Small molecules in culture supernatant of the cyanobacterium Nostoc sp. PCC 7120

Nostoc sp. PCC 7120, also known as Anabaena, is a model filamentous cyanobacterium that forms nitrogen-fixing heterocysts. Its culture supernatant was concentrated by solid-phase extraction and analysed by LC-MS/MS during a screen of cyanobacterial extracts against the protease chymotrypsin. Compounds were identified by library matching of fragment spectra.

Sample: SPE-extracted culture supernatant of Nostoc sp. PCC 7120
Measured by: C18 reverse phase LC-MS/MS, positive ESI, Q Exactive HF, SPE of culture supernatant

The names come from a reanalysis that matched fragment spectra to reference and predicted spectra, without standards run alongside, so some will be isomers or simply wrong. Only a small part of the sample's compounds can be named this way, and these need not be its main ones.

Dihydroactinidiolide
Loliolide
Lumichrome
N,N'-Diacetylputrescine
N6-Threonylcarbamoyladenosine
Tyrosyl-proline
Zeatin

Zeatin is a cytokinin, and cytokinins are known to be made by cyanobacteria. N,N'-diacetylputrescine is an acetylated polyamine, and loliolide and dihydroactinidiolide derive from carotenoid degradation.